Protein content of serial sections through the mouse retina (rows 1–328 of 1642)

Mouse retina was cut into serial 10 µm sections, and the proteins from each section were identified by mass spectrometry. Here all sections are summed, so the list reflects the retina as a whole, from the photoreceptor outer segments through the inner layers. Rod photoreceptors dominate the mouse retina, and their outer segments hold the light-sensing machinery.

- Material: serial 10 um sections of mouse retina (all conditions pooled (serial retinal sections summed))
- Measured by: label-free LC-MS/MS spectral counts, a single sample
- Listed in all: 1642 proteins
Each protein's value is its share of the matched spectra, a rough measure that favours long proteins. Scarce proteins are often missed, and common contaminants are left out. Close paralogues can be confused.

- Gnat1, Guanine nucleotide-binding protein G(t) subunit alpha-1 [P20612]; 25000 ppm
- Sag, S-arrestin [P20443]; 18000 ppm
- Pkm, Pyruvate kinase PKM [P52480]; 14000 ppm
- Gapdh, Glyceraldehyde-3-phosphate dehydrogenase [P16858]; 13000 ppm
- Dync1h1, Cytoplasmic dynein 1 heavy chain 1 [Q9JHU4]; 12000 ppm
- Atp1a3, Sodium/potassium-transporting ATPase subunit alpha-3 [Q6PIC6]; 12000 ppm
- Pde6a, Rod cGMP-specific 3',5'-cyclic phosphodiesterase subunit alpha [P27664]; 12000 ppm
- Eno1, Alpha-enolase [P17182]; 10000 ppm
- Crocc, Rootletin [Q8CJ40]; 9200 ppm
- Hsp90aa1, Heat shock protein HSP 90-alpha [P07901]; 8700 ppm
- Atp5f1b, ATP synthase F(1) complex catalytic subunit beta, mitochondrial [P56480]; 7800 ppm
- Grk1, Rhodopsin kinase GRK1 [Q9WVL4]; 7700 ppm
- Atp5f1a, ATP synthase F(1) complex subunit alpha, mitochondrial [Q03265]; 7100 ppm
- Pgk1, Phosphoglycerate kinase 1 [P09411]; 7100 ppm
- H2bc18, Histone H2B type 2-B [Q64525]; 7100 ppm
- Abca4, Retinal-specific phospholipid-transporting ATPase ABCA4 [O35600]; 7100 ppm
- Ldha, L-lactate dehydrogenase A chain [P06151]; 7000 ppm
- Rho, Rhodopsin [P15409]; 7000 ppm
- Pde6b, Rod cGMP-specific 3',5'-cyclic phosphodiesterase subunit beta [P23440]; 6900 ppm
- Epb41l2, Band 4.1-like protein 2 [O70318]; 6200 ppm
- Map1b, Microtubule-associated protein 1B [P14873]; 5800 ppm
- Cltc, Clathrin heavy chain 1 [Q68FD5]; 5500 ppm
- Hk2, Hexokinase-2 [O08528]; 5300 ppm
- Aldoa, Fructose-bisphosphate aldolase A [P05064]; 5300 ppm
- Pdc, Phosducin [Q9QW08]; 5200 ppm
- Nsf, Vesicle-fusing ATPase [P46460]; 5000 ppm
- Slc24a1, Sodium/potassium/calcium exchanger 1 [Q91WD8]; 4700 ppm
- Prph2, Peripherin-2 [P15499]; 4500 ppm
- Gpi, Glucose-6-phosphate isomerase [P06745]; 4400 ppm
- Gucy2e, Retinal guanylyl cyclase 1 [P52785]; 4300 ppm
- Got1, Aspartate aminotransferase, cytoplasmic [P05201]; 4200 ppm
- Pgam1, Phosphoglycerate mutase 1 [Q9DBJ1]; 4100 ppm
- H1-2, Histone H1.2 [P15864]; 4000 ppm
- Sptan1, Spectrin alpha chain, non-erythrocytic 1 [P16546]; 3900 ppm
- Got2, Aspartate aminotransferase, mitochondrial [P05202]; 3900 ppm
- Rom1, Rod outer segment membrane protein 1 [P32958]; 3800 ppm
- Lmnb1, Lamin-B1 [P14733]; 3800 ppm
- Cngb1, Cyclic nucleotide-gated channel beta-1 [E1AZ71]; 3600 ppm
- Slc25a4, ADP/ATP translocase 1 [P48962]; 3600 ppm
- Dpysl3, Dihydropyrimidinase-related protein 3 [Q62188]; 3500 ppm
- Rgs9, Regulator of G-protein signaling 9 [O54828]; 3500 ppm
- Mdh2, Malate dehydrogenase, mitochondrial [P08249]; 3500 ppm
- Ckb, Creatine kinase B-type [Q04447]; 3500 ppm
- Uba1, Ubiquitin-like modifier-activating enzyme 1 [Q02053]; 3400 ppm
- Tpi1, Triosephosphate isomerase [P17751]; 3300 ppm
- Glul, Glutamine synthetase [P15105]; 3300 ppm
- Hspa4l, Heat shock 70 kDa protein 4L [P48722]; 3200 ppm
- Ncam1, Neural cell adhesion molecule 1 [P13595]; 3100 ppm
- Eef2, Elongation factor 2 [P58252]; 3100 ppm
- Rps27a, Ubiquitin-ribosomal protein eS31 fusion protein [P62983]; 3100 ppm
- Aco2, Aconitate hydratase, mitochondrial [Q99KI0]; 3000 ppm
- Sptbn1, Spectrin beta chain, non-erythrocytic 1 [Q62261]; 3000 ppm
- Rcvrn, Recoverin [P34057]; 2800 ppm
- Hspa1a, Heat shock 70 kDa protein 1A [Q61696]; 2800 ppm
- H2ac4, Histone H2A type 1-B [C0HKE1]; 2800 ppm
- Impg1, Interphotoreceptor matrix proteoglycan 1 [Q8R1W8]; 2800 ppm
- Vcp, Transitional endoplasmic reticulum ATPase [Q01853]; 2800 ppm
- Pfkl, ATP-dependent 6-phosphofructokinase, liver type [P12382]; 2800 ppm
- Cnga1, Cyclic nucleotide-gated channel alpha-1 [P29974]; 2700 ppm
- Slc25a12, Electrogenic aspartate/glutamate antiporter SLC25A12, mitochondrial [Q8BH59]; 2700 ppm
- Immt, MICOS complex subunit Mic60 [Q8CAQ8]; 2600 ppm
- Hk1, Hexokinase-1 [P17710]; 2300 ppm
- Hnrnpk, Heterogeneous nuclear ribonucleoprotein K [P61979]; 2300 ppm
- Mdh1, Malate dehydrogenase, cytoplasmic [P14152]; 2300 ppm
- Cand1, Cullin-associated NEDD8-dissociated protein 1 [Q6ZQ38]; 2200 ppm
- Ndufs1, NADH-ubiquinone oxidoreductase 75 kDa subunit, mitochondrial [Q91VD9]; 2200 ppm
- Hspa5, Endoplasmic reticulum chaperone BiP [P20029]; 2200 ppm
- Atp6v1a, V-type proton ATPase catalytic subunit A [P50516]; 2200 ppm
- Slc25a3, Solute carrier family 25 member 3 [Q8VEM8]; 2200 ppm
- Vdac1, Non-selective voltage-gated ion channel VDAC1 [Q60932]; 2200 ppm
- Dnm1, Dynamin-1 [P39053]; 2100 ppm
- Hspa4, Heat shock 70 kDa protein 4 [Q61316]; 2100 ppm
- Hnrnpa2b1, Heterogeneous nuclear ribonucleoproteins A2/B1 [O88569]; 2100 ppm
- Synj1, Synaptojanin-1 [Q8CHC4]; 2100 ppm
- Impdh1, Inosine-5'-monophosphate dehydrogenase 1 [P50096]; 2100 ppm
- Npepps, Puromycin-sensitive aminopeptidase [Q11011]; 2100 ppm
- Canx, Calnexin [P35564]; 2100 ppm
- Hnrnpu, Heterogeneous nuclear ribonucleoprotein U [Q8VEK3]; 2000 ppm
- Hsp90b1, Endoplasmin [P08113]; 2000 ppm
- Acly, ATP-citrate synthase [Q91V92]; 2000 ppm
- Dpysl2, Dihydropyrimidinase-related protein 2 [O08553]; 2000 ppm
- Tcp1, T-complex protein 1 subunit alpha [P11983]; 2000 ppm
- Atp1a1, Sodium/potassium-transporting ATPase subunit alpha-1 [Q8VDN2]; 2000 ppm
- Ap2a2, AP-2 complex subunit alpha-2 [P17427]; 2000 ppm
- Acsl6, Long-chain-fatty-acid--CoA ligase 6 [Q91WC3]; 2000 ppm
- Cct8, T-complex protein 1 subunit theta [P42932]; 1900 ppm
- Tkt, Transketolase [P40142]; 1900 ppm
- Ywhaz, 14-3-3 protein zeta/delta [P63101]; 1900 ppm
- Rbp3, Retinol-binding protein 3 [P49194]; 1900 ppm
- Pfkp, ATP-dependent 6-phosphofructokinase, platelet type [Q9WUA3]; 1800 ppm
- Uqcrc2, Cytochrome b-c1 complex subunit 2, mitochondrial [Q9DB77]; 1800 ppm
- Ap1b1, AP-1 complex subunit beta-1 [O35643]; 1800 ppm
- Ncl, Nucleolin [P09405]; 1800 ppm
- Ogdh, 2-oxoglutarate dehydrogenase complex component E1 [Q60597]; 1800 ppm
- Ahcy, Adenosylhomocysteinase [P50247]; 1800 ppm
- Pabpc1, Polyadenylate-binding protein 1 [P29341]; 1800 ppm
- Hspa9, Stress-70 protein, mitochondrial [P38647]; 1800 ppm
- Pygm, Glycogen phosphorylase, muscle form [Q9WUB3]; 1800 ppm
- Tulp1, Tubby-related protein 1 [Q9Z273]; 1800 ppm
- Aldoc, Fructose-bisphosphate aldolase C [P05063]; 1700 ppm
- Slc25a11, Mitochondrial 2-oxoglutarate/malate carrier protein [Q9CR62]; 1700 ppm
- Rhot1, Mitochondrial Rho GTPase 1 [Q8BG51]; 1700 ppm
- Atp5f1c, ATP synthase F(1) complex subunit gamma, mitochondrial [Q91VR2]; 1700 ppm
- Ckmt1, Creatine kinase U-type, mitochondrial [P30275]; 1700 ppm
- Gnb5, Guanine nucleotide-binding protein subunit beta-5 [P62881]; 1700 ppm
- Hspd1, 60 kDa heat shock protein, mitochondrial [P63038]; 1700 ppm
- Map4, Microtubule-associated protein 4 [P27546]; 1600 ppm
- Rs1, Retinoschisin [Q9Z1L4]; 1600 ppm
- H1-4, Histone H1.4 [P43274]; 1600 ppm
- Ppp2r1a, Serine/threonine-protein phosphatase 2A 65 kDa regulatory subunit A alpha isoform [Q76MZ3]; 1600 ppm
- Ezr, Ezrin [P26040]; 1600 ppm
- Pdia3, Protein disulfide-isomerase A3 [P27773]; 1600 ppm
- Rlbp1, Retinaldehyde-binding protein 1 [Q9Z275]; 1600 ppm
- Cct3, T-complex protein 1 subunit gamma [P80318]; 1600 ppm
- Pgm1, Phosphoglucomutase-1 [Q9D0F9]; 1600 ppm
- Actn4, Alpha-actinin-4 [P57780]; 1600 ppm
- Rbmxl1, RNA binding motif protein, X-linked-like-1 [Q91VM5]; 1500 ppm
- Unc119, Protein unc-119 homolog A [Q9Z2R6]; 1500 ppm
- Idh1, Isocitrate dehydrogenase [NADP] cytoplasmic [O88844]; 1500 ppm
- CAMK2D, Calcium/calmodulin-dependent protein kinase type II subunit delta [Q2HJF7]; 1500 ppm
- Cs, Citrate synthase, mitochondrial [Q9CZU6]; 1500 ppm
- Me1, NADP-dependent malic enzyme [P06801]; 1500 ppm
- Copa, Coatomer subunit alpha [Q8CIE6]; 1500 ppm
- Gdi2, Rab GDP dissociation inhibitor beta [Q61598]; 1500 ppm
- Vdac2, Non-selective voltage-gated ion channel VDAC2 [Q60930]; 1500 ppm
- Cct7, T-complex protein 1 subunit eta [P80313]; 1500 ppm
- Cct4, T-complex protein 1 subunit delta [P80315]; 1500 ppm
- P4hb, Protein disulfide-isomerase [P09103]; 1400 ppm
- Bsg, Basigin [P18572]; 1400 ppm
- Slc2a1, Solute carrier family 2, facilitated glucose transporter member 1 [P17809]; 1400 ppm
- Slc16a1, Monocarboxylate transporter 1 [P53986]; 1400 ppm
- Pdia4, Protein disulfide-isomerase A4 [P08003]; 1400 ppm
- Cct5, T-complex protein 1 subunit epsilon [P80316]; 1400 ppm
- Dync1li1, Cytoplasmic dynein 1 light intermediate chain 1 [Q8R1Q8]; 1400 ppm
- Macroh2a1, Core histone macro-H2A.1 [Q9QZQ8]; 1400 ppm
- Eef1g, Elongation factor 1-gamma [Q9D8N0]; 1400 ppm
- Hnrnpa3, Heterogeneous nuclear ribonucleoprotein A3 [Q8BG05]; 1400 ppm
- Fkbp4, Peptidyl-prolyl cis-trans isomerase FKBP4 [P30416]; 1400 ppm
- Opn1sw, Short-wave-sensitive opsin 1 [P51491]; 1300 ppm
- Pde6c, Cone cGMP-specific 3',5'-cyclic phosphodiesterase subunit alpha' [Q91ZQ1]; 1300 ppm
- Uqcrc1, Cytochrome b-c1 complex subunit 1, mitochondrial [Q9CZ13]; 1300 ppm
- Rp1l1, Retinitis pigmentosa 1-like 1 protein [Q8CGM2]; 1300 ppm
- Acat1, Acetyl-CoA acetyltransferase, mitochondrial [Q8QZT1]; 1300 ppm
- Yars1, Tyrosine--tRNA ligase, cytoplasmic [Q91WQ3]; 1300 ppm
- Ago2, Protein argonaute-2 [Q8CJG0]; 1300 ppm
- Idh3b, Isocitrate dehydrogenase [Q91VA7]; 1300 ppm
- Dld, Dihydrolipoyl dehydrogenase, mitochondrial [O08749]; 1300 ppm
- Tnfaip3, Tumor necrosis factor alpha-induced protein 3 [Q60769]; 1300 ppm
- Ktn1, Kinectin [Q61595]; 1300 ppm
- Eprs1, Bifunctional glutamate/proline--tRNA ligase [Q8CGC7]; 1300 ppm
- Psip1, PC4 and SFRS1-interacting protein [Q99JF8]; 1300 ppm
- Pitpnm1, Membrane-associated phosphatidylinositol transfer protein 1 [O35954]; 1300 ppm
- Hprt1, Hypoxanthine-guanine phosphoribosyltransferase [P00493]; 1200 ppm
- Dync1i2, Cytoplasmic dynein 1 intermediate chain 2 [O88487]; 1200 ppm
- Lta4h, Leukotriene A-4 hydrolase [P24527]; 1200 ppm
- Atp2b1, Plasma membrane calcium-transporting ATPase 1 [G5E829]; 1200 ppm
- Prdx1, Peroxiredoxin-1 [P35700]; 1200 ppm
- Gdi1, Rab GDP dissociation inhibitor alpha [P50396]; 1200 ppm
- Rab1a, Ras-related protein Rab-1A [P62821]; 1200 ppm
- Dctn1, Dynactin subunit 1 [O08788]; 1200 ppm
- Ywhaq, 14-3-3 protein theta [P68254]; 1200 ppm
- Dlat, Dihydrolipoyllysine-residue acetyltransferase component of pyruvate dehydrogenase complex, mitochondrial [Q8BMF4]; 1200 ppm
- Prpf8, Pre-mRNA-processing-splicing factor 8 [Q99PV0]; 1200 ppm
- Sucla2, Succinate--CoA ligase [ADP-forming] subunit beta, mitochondrial [Q9Z2I9]; 1200 ppm
- Top2b, DNA topoisomerase 2-beta [Q64511]; 1200 ppm
- Bbs2, BBSome complex member BBS2 [Q9CWF6]; 1200 ppm
- Fam169a, Soluble lamin-associated protein of 75 kDa [Q5XG69]; 1200 ppm
- Ca2, Carbonic anhydrase 2 [P00920]; 1200 ppm
- Kcnb1, Potassium voltage-gated channel subfamily B member 1 [Q03717]; 1200 ppm
- H1-5, Histone H1.5 [P43276]; 1200 ppm
- G6pdx, Glucose-6-phosphate 1-dehydrogenase X [Q00612]; 1200 ppm
- Atp2a2, Sarcoplasmic/endoplasmic reticulum calcium ATPase 2 [O55143]; 1200 ppm
- Ddx5, Probable ATP-dependent RNA helicase DDX5 [Q61656]; 1100 ppm
- Psmd2, 26S proteasome non-ATPase regulatory subunit 2 [Q8VDM4]; 1100 ppm
- Ldhb, L-lactate dehydrogenase B chain [P16125]; 1100 ppm
- Map2, Microtubule-associated protein 2 [P20357]; 1100 ppm
- Epb41, Protein 4.1 [P48193]; 1100 ppm
- Ybx3, Y-box-binding protein 3 [Q9JKB3]; 1100 ppm
- Idh3a, Isocitrate dehydrogenase [NAD] subunit alpha, mitochondrial [Q9D6R2]; 1100 ppm
- Ppa1, Inorganic pyrophosphatase [Q9D819]; 1100 ppm
- Rpl7, Large ribosomal subunit protein uL30 [P14148]; 1100 ppm
- Agpat3, 1-acyl-sn-glycerol-3-phosphate acyltransferase gamma [Q9D517]; 1100 ppm
- Ptma, Prothymosin alpha [P26350]; 1100 ppm
- Snap91, Clathrin coat assembly protein AP180 [Q61548]; 1100 ppm
- Stip1, Stress-induced-phosphoprotein 1 [Q60864]; 1100 ppm
- Guca1a, Guanylyl cyclase-activating protein 1 [P43081]; 1100 ppm
- Impg2, Interphotoreceptor matrix proteoglycan 2 [Q80XH2]; 1100 ppm
- Prdx2, Peroxiredoxin-2 [Q61171]; 1100 ppm
- Stx3, Syntaxin-3 [Q64704]; 1100 ppm
- Cul5, Cullin-5 [Q9D5V5]; 1100 ppm
- Uso1, General vesicular transport factor p115 [Q9Z1Z0]; 1100 ppm
- Taldo1, Transaldolase [Q93092]; 1100 ppm
- Rps3, Small ribosomal subunit protein uS3 [P62908]; 1100 ppm
- Hmgb2, High mobility group protein B2 [P30681]; 1000 ppm
- Cct2, T-complex protein 1 subunit beta [P80314]; 1000 ppm
- Gngt1, Guanine nucleotide-binding protein G(T) subunit gamma-T1 [Q61012]; 1000 ppm
- Impa1, Inositol monophosphatase 1 [O55023]; 1000 ppm
- Bbs7, BBSome complex member BBS7 [Q8K2G4]; 1000 ppm
- Slc3a2, Amino acid transporter heavy chain SLC3A2 [P10852]; 1000 ppm
- Calr, Calreticulin [P14211]; 1000 ppm
- Arcn1, Coatomer subunit delta [Q5XJY5]; 1000 ppm
- Tars1, Threonine--tRNA ligase 1, cytoplasmic [Q9D0R2]; 1000 ppm
- Prom1, Prominin-1 [O54990]; 1000 ppm
- Rdh12, Retinol dehydrogenase 12 [Q8BYK4]; 1000 ppm
- Gnb3, Guanine nucleotide-binding protein G(I)/G(S)/G(T) subunit beta-3 [Q61011]; 1000 ppm
- Vars1, Valine--tRNA ligase [Q9Z1Q9]; 1000 ppm
- Anp32a, Acidic leucine-rich nuclear phosphoprotein 32 family member A [O35381]; 1000 ppm
- Mfge8, Lactadherin [P21956]; 1000 ppm
- Pgd, 6-phosphogluconate dehydrogenase, decarboxylating [Q9DCD0]; 1000 ppm
- Hnrnpm, Heterogeneous nuclear ribonucleoprotein M [Q9D0E1]; 1000 ppm
- Cse1l, Exportin-2 [Q9ERK4]; 1000 ppm
- Ogdhl, 2-oxoglutarate dehydrogenase-like, mitochondrial [E9Q7L0]; 1000 ppm
- Bbs9, Protein PTHB1 [Q811G0]; 1000 ppm
- Opn1mw, Medium-wave-sensitive opsin 1 [O35599]; 990 ppm
- Atp1b2, Sodium/potassium-transporting ATPase subunit beta-2 [P14231]; 990 ppm
- Hnrnpl, Heterogeneous nuclear ribonucleoprotein L [Q8R081]; 990 ppm
- Farsb, Phenylalanine--tRNA ligase beta subunit [Q9WUA2]; 990 ppm
- Gls, Glutaminase kidney isoform, mitochondrial [D3Z7P3]; 990 ppm
- Gars1, Glycine--tRNA ligase [Q9CZD3]; 990 ppm
- Nadk2, NAD kinase 2, mitochondrial [Q8C5H8]; 990 ppm
- Tufm, Elongation factor Tu, mitochondrial [Q8BFR5]; 970 ppm
- Hp1bp3, Heterochromatin protein 1-binding protein 3 [Q3TEA8]; 970 ppm
- Dhx9, ATP-dependent RNA helicase A [O70133]; 970 ppm
- Bbs1, BBSome complex member BBS1 [Q3V3N7]; 970 ppm
- Acad9, Complex I assembly factor ACAD9, mitochondrial [Q8JZN5]; 970 ppm
- Myef2, Myelin expression factor 2 [Q8C854]; 970 ppm
- Rpl4, Large ribosomal subunit protein uL4 [Q9D8E6]; 970 ppm
- Glud1, Glutamate dehydrogenase 1, mitochondrial [P26443]; 970 ppm
- Fh, Fumarate hydratase, mitochondrial [P97807]; 950 ppm
- Pa2g4, Proliferation-associated protein 2G4 [P50580]; 950 ppm
- Rdh8, Retinol dehydrogenase [D3Z6W3]; 950 ppm
- Matr3, Matrin-3 [Q8K310]; 950 ppm
- Sdha, Succinate dehydrogenase [ubiquinone] flavoprotein subunit, mitochondrial [Q8K2B3]; 950 ppm
- Aars1, Alanine--tRNA ligase, cytoplasmic [Q8BGQ7]; 950 ppm
- Mtco2, Cytochrome c oxidase subunit 2 [P00405]; 930 ppm
- Vim, Vimentin [P20152]; 930 ppm
- Wdr1, WD repeat-containing protein 1 [O88342]; 930 ppm
- Gpm6a, Neuronal membrane glycoprotein M6-a [P35802]; 930 ppm
- Huwe1, E3 ubiquitin-protein ligase HUWE1 [Q7TMY8]; 930 ppm
- Faim, Fas apoptotic inhibitory molecule 1 [Q9WUD8]; 910 ppm
- Purb, Transcriptional regulator protein Pur-beta [O35295]; 910 ppm
- Smc3, Structural maintenance of chromosomes protein 3 [Q9CW03]; 910 ppm
- Eif4b, Eukaryotic translation initiation factor 4B [Q8BGD9]; 910 ppm
- Hmga1, High mobility group protein HMG-I/HMG-Y [P17095]; 910 ppm
- Glo1, Lactoylglutathione lyase [Q9CPU0]; 910 ppm
- Ppia, Peptidyl-prolyl cis-trans isomerase A [P17742]; 910 ppm
- Rp1, Oxygen-regulated protein 1 [P56716]; 910 ppm
- Bzw2, eIF5-mimic protein 1 [Q91VK1]; 890 ppm
- Ankrd33b, Ankyrin repeat domain-containing protein 33B [Q3U0L2]; 890 ppm
- Kars1, Lysine--tRNA ligase [Q99MN1]; 890 ppm
- Dpysl4, Dihydropyrimidinase-related protein 4 [O35098]; 890 ppm
- Gnaz, Guanine nucleotide-binding protein G(z) subunit alpha [O70443]; 890 ppm
- Mars1, Methionine--tRNA ligase, cytoplasmic [Q68FL6]; 890 ppm
- Ndufv1, NADH dehydrogenase [ubiquinone] flavoprotein 1, mitochondrial [Q91YT0]; 890 ppm
- Ywhab, 14-3-3 protein beta/alpha [Q9CQV8]; 890 ppm
- Myh10, Myosin-10 [Q61879]; 860 ppm
- Pacsin2, Protein kinase C and casein kinase substrate in neurons protein 2 [Q9WVE8]; 860 ppm
- Upf1, Regulator of nonsense transcripts 1 [Q9EPU0]; 860 ppm
- Lrba, Lipopolysaccharide-responsive and beige-like anchor protein [Q9ESE1]; 860 ppm
- Adh5, Alcohol dehydrogenase class-3 [P28474]; 860 ppm
- Hnrnpr, Heterogeneous nuclear ribonucleoprotein Q [Q8VHM5]; 860 ppm
- Rpn1, Dolichyl-diphosphooligosaccharide--protein glycosyltransferase subunit 1 [Q91YQ5]; 860 ppm
- Arl3, ADP-ribosylation factor-like protein 3 [Q9WUL7]; 860 ppm
- Rab14, Ras-related protein Rab-14 [Q91V41]; 860 ppm
- Dars1, Aspartate--tRNA ligase, cytoplasmic [Q922B2]; 860 ppm
- Atp8a2, Phospholipid-transporting ATPase IB [P98200]; 860 ppm
- Lrp1, Prolow-density lipoprotein receptor-related protein 1 [Q91ZX7]; 840 ppm
- Acsl1, Long-chain-fatty-acid--CoA ligase 1 [P41216]; 840 ppm
- Nt5e, 5'-nucleotidase [Q61503]; 840 ppm
- Eif2s3x, Eukaryotic translation initiation factor 2 subunit 3, X-linked [Q9Z0N1]; 840 ppm
- Sfpq, Splicing factor, proline- and glutamine-rich [Q8VIJ6]; 840 ppm
- Dnpep, Aspartyl aminopeptidase [Q9Z2W0]; 840 ppm
- Rtcb, RNA-splicing ligase RtcB homolog [Q99LF4]; 840 ppm
- Ganab, Neutral alpha-glucosidase AB [Q8BHN3]; 840 ppm
- Eno2, Gamma-enolase [P17183]; 820 ppm
- Add1, Alpha-adducin [Q9QYC0]; 820 ppm
- Pdha1, Pyruvate dehydrogenase E1 component subunit alpha, somatic form, mitochondrial [P35486]; 820 ppm
- C2cd2l, Phospholipid transfer protein C2CD2L [Q80X80]; 820 ppm
- Rps3a, Small ribosomal subunit protein eS1 [P97351]; 820 ppm
- Gucy2f, Retinal guanylyl cyclase 2 [Q5SDA5]; 820 ppm
- Oxct1, Succinyl-CoA:3-ketoacid coenzyme A transferase 1, mitochondrial [Q9D0K2]; 820 ppm
- Hnrnpd, Heterogeneous nuclear ribonucleoprotein D0 [Q60668]; 820 ppm
- Snrnp200, U5 small nuclear ribonucleoprotein 200 kDa helicase [Q6P4T2]; 820 ppm
- Rtn4, Reticulon-4 [Q99P72]; 820 ppm
- Rplp0, Large ribosomal subunit protein uL10 [P14869]; 800 ppm
- Ilf3, Interleukin enhancer-binding factor 3 [Q9Z1X4]; 800 ppm
- Ahcyl1, S-adenosylhomocysteine hydrolase-like protein 1 [Q80SW1]; 800 ppm
- Usp9x, Ubiquitin carboxyl-terminal hydrolase 9X [P70398]; 800 ppm
- Opa1, Dynamin-like GTPase OPA1, mitochondrial [P58281]; 800 ppm
- Wdr17, WD repeat domain 17 [E9Q271]; 800 ppm
- Nudc, Nuclear migration protein nudC [O35685]; 800 ppm
- Sec31a, Protein transport protein Sec31A [Q3UPL0]; 780 ppm
- Ruvbl2, RuvB-like 2 [Q9WTM5]; 780 ppm
- Cds1, Phosphatidate cytidylyltransferase 1 [P98191]; 780 ppm
- Arl6, ADP-ribosylation factor-like protein 6 [O88848]; 780 ppm
- Mecp2, Methyl-CpG-binding protein 2 [Q9Z2D6]; 780 ppm
- Cp, Ceruloplasmin [Q61147]; 780 ppm
- Slc25a22, Mitochondrial glutamate carrier 1 [Q9D6M3]; 780 ppm
- Ddx1, ATP-dependent RNA helicase DDX1 [Q91VR5]; 780 ppm
- Afg3l2, Mitochondrial inner membrane m-AAA protease component AFG3L2 [Q8JZQ2]; 780 ppm
- Eif4a3, Eukaryotic initiation factor 4A-III [Q91VC3]; 780 ppm
- Pdhb, Pyruvate dehydrogenase E1 component subunit beta, mitochondrial [Q9D051]; 760 ppm
- Psmd5, 26S proteasome non-ATPase regulatory subunit 5 [Q8BJY1]; 760 ppm
- Apeh, Acylamino-acid-releasing enzyme [Q8R146]; 760 ppm
- Rgs9bp, Regulator of G-protein signaling 9-binding protein [Q148R9]; 760 ppm
- Pfkfb2, 6-phosphofructo-2-kinase/fructose-2,6-bisphosphatase 2 [P70265]; 760 ppm
- Sec14l2, SEC14-like protein 2 [Q99J08]; 760 ppm
- Hadha, Trifunctional enzyme subunit alpha, mitochondrial [Q8BMS1]; 760 ppm
- Cpt1a, Carnitine O-palmitoyltransferase 1, liver isoform [P97742]; 760 ppm
- Gnao1, Guanine nucleotide-binding protein G(o) subunit alpha [P18872]; 760 ppm
- Sod1, Superoxide dismutase [Cu-Zn] [P08228]; 760 ppm
- Myo6, Unconventional myosin-VI [Q64331]; 760 ppm
- Psma7, Proteasome subunit alpha type-7 [Q9Z2U0]; 760 ppm
- Ank2, Ankyrin-2 [Q8C8R3]; 740 ppm
- Ca14, Carbonic anhydrase 14 [Q9WVT6]; 740 ppm
- FAM120A, Constitutive coactivator of PPAR-gamma-like protein 1 [Q6A0A9]; 740 ppm
- Nomo1, BOS complex subunit NOMO1 [Q6GQT9]; 740 ppm
- Atp5pb, ATP synthase peripheral stalk subunit b, mitochondrial [Q9CQQ7]; 740 ppm
- Park7, Parkinson disease protein 7 homolog [Q99LX0]; 740 ppm
- Cndp2, Cytosolic non-specific dipeptidase [Q9D1A2]; 740 ppm
- Ipo5, Importin-5 [Q8BKC5]; 740 ppm
- Selenbp2, Selenium-binding protein 2 [Q63836]; 740 ppm
- Eif3b, Eukaryotic translation initiation factor 3 subunit B [Q8JZQ9]; 740 ppm
- Copb1, Coatomer subunit beta [Q9JIF7]; 740 ppm
- Gpx4, Phospholipid hydroperoxide glutathione peroxidase GPX4 [O70325]; 720 ppm
- Hnrnpc, Heterogeneous nuclear ribonucleoproteins C1/C2 [Q9Z204]; 720 ppm
- Atp6v1h, V-type proton ATPase subunit H [Q8BVE3]; 720 ppm
- Tln2, Talin-2 [Q71LX4]; 720 ppm

Rod phototransduction proteins are prominent: transducin alpha (Gnat1) and S-arrestin top the list, and the PDE6 alpha and beta subunits, rhodopsin kinase GRK1 and rhodopsin also rank high, as does the outer segment retinoid transporter ABCA4. Glycolytic enzymes such as pyruvate kinase, GAPDH, enolase and lactate dehydrogenase A are also prominent, in keeping with the highly glycolytic retina. Values are each protein's share of all spectral counts in the sample, not absolute amounts, and spectral counts favour very large proteins such as dynein heavy chain and rootletin, a major component of the photoreceptor ciliary rootlet.